# Leaf proteome of wild-type Arabidopsis after a week of cold under low light versus warm standard-light controls

Wild-type Col-0 Arabidopsis plants were grown hydroponically, then moved to 5 °C under dim light (20 µmol m-2 s-1) for seven days, and their leaves were compared with plants kept at 20 °C under standard light (150 µmol m-2 s-1). Both groups received dexamethasone, the inducer used for the transgenic lines in the same study, so the wild type serves as the reference for the drug. The comparison combines two changes at once, lower temperature and much less light.

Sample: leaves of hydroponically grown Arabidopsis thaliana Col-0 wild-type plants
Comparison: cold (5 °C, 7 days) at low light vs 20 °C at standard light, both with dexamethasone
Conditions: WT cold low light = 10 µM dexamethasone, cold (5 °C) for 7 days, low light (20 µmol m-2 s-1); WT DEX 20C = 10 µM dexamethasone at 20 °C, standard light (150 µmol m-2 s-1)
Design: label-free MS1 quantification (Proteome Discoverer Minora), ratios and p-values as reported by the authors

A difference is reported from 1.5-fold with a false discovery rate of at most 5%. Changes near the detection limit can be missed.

Of 1258 proteins compared, 23 were higher and 26 lower in “WT cold low light” than in “WT DEX 20C”.

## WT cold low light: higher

| gene | protein id | name | fold change |
| --- | --- | --- | --- |
| BIP3 | Q8H1B3 | Heat shock 70 kDa protein BIP3 | 12× |
| At5g20060 | AT5G20060 | Alpha/beta-Hydrolases superfamily protein | 6.9× |
| RPL5B | P49227 | Large ribosomal subunit protein uL18y | 6.4× |
| CPN10-1 | Q9M1C2 | 10 kDa chaperonin 1, chloroplastic | 5.9× |
| ALY1 | Q8L773 | THO complex subunit 4A | 5.8× |
| At1g56220 | Q8LD26 | Dormancy-associated protein homolog 3 | 5.5× |
| OVA3 | Q9FEA2 | Glutamate--tRNA ligase, chloroplastic/mitochondrial | 4.3× |
| ACLB-1 | Q9C522 | ATP-citrate synthase beta chain protein 1 | 4.3× |
| AAC1 | P31167 | ADP,ATP carrier protein 1, mitochondrial | 3.5× |
| CARB | Q42601 | Carbamoyl phosphate synthase arginine-specific large chain, chloroplastic | 3.5× |
| FER3 | Q9LYN2 | Ferritin-3, chloroplastic | 3.5× |
| At1g60000 | AT1G60000 | AT1G60000 protein | 3.3× |
| SKU5 | Q9SU40 | Monocopper oxidase-like protein SKU5 | 3.2× |
| APT1 | P31166 | Adenine phosphoribosyltransferase 1, chloroplastic | 2.8× |
| RPL32A | P49211 | Large ribosomal subunit protein eL32z | 2.6× |
| GPX2 | O04922 | Probable glutathione peroxidase 2 | 2.5× |
| RD29A | Q06738 | Low-temperature-induced 78 kDa protein | 2.3× |
| RAF1.2 | Q9SR19 | Rubisco accumulation factor 1.2, chloroplastic | 2.2× |
| THI1 | Q38814 | Thiamine thiazole synthase, chloroplastic | 2.2× |
| LHCB5 | Q9XF89 | Chlorophyll a-b binding protein CP26, chloroplastic | 2.2× |
| APX3 | Q42564 | L-ascorbate peroxidase 3 | 2.2× |
| GER3 | P94072 | Germin-like protein subfamily 3 member 3 | 2.1× |
| RPT2B | Q9SL67 | 26S proteasome regulatory subunit 4 homolog B | 2.1× |

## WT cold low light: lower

| gene | accession | protein name | fold change |
| --- | --- | --- | --- |
| CSD2 | O78310 | Superoxide dismutase [Cu-Zn] 2, chloroplastic | 8.8× |
| CSD1 | P24704 | Superoxide dismutase [Cu-Zn] 1 | 8.5× |
| NTRC | O22229 | NADPH-dependent thioredoxin reductase 3 | 6.6× |
| At3g63540 | P82658 | Thylakoid lumenal 19 kDa protein, chloroplastic | 5.6× |
| LIR1 | Q96500 | Light-regulated protein 1, chloroplastic | 4.8× |
| At4g28440 | O49453 | Uncharacterized protein At4g28440 | 4.2× |
| At5g56220 | AT5G56220 | TIR domain-containing protein | 3.8× |
| EPSIN2 | Q67YI9 | Clathrin interactor EPSIN 2 | 3.4× |
| At1g15730 | AT1G15730 | At1g15730/F7H2_7 | 3.3× |
| PER42 | Q9SB81 | Peroxidase 42 | 3× |
| CCT2 | Q940P8 | T-complex protein 1 subunit beta | 3× |
| ASN1 | P49078 | Asparagine synthetase [glutamine-hydrolyzing] 1 | 3× |
| RPL8C | Q42064 | Large ribosomal subunit protein uL2x | 2.9× |
| PDF2.2 | Q39182 | Defensin-like protein 2 | 2.8× |
| NMT2 | Q944H0 | Phosphoethanolamine N-methyltransferase 2 | 2.8× |
| At4g25900 | AT4G25900 | glucose-6-phosphate 1-epimerase | 2.5× |
| RGGA | O23523 | RGG repeats nuclear RNA binding protein A | 2.4× |
| PAG1 | O23715 | Proteasome subunit alpha type-3 | 2.4× |
| DRT112 | P42699 | Plastocyanin major isoform, chloroplastic | 2.4× |
| MP3 | Q9SK39 | Probable steroid-binding protein 3 | 2.3× |
| At5g48220 | AT5G48220 | indole-3-glycerol-phosphate synthase | 2.2× |
| NIFS1 | O49543 | Cysteine desulfurase, mitochondrial | 2.1× |
| At1g75040 | P28493 | Pathogenesis-related protein 5 | 2× |
| RPS2A | Q8L8Y0 | Small ribosomal subunit protein uS5z | 2× |
| ACP4 | Q9SW21 | Acyl carrier protein 4, chloroplastic | 1.8× |
| LOX2 | P38418 | Lipoxygenase 2, chloroplastic | 1.8× |

The cold marker RD29A is raised, along with antioxidant enzymes such as ascorbate peroxidase 3 and glutathione peroxidase 2 and the ER chaperone BIP3. Both copper/zinc superoxide dismutases (CSD1 and CSD2) and the major plastocyanin fall, a set of copper proteins that plants often regulate together. Because light and temperature differ at once, no single change can be assigned to cold alone.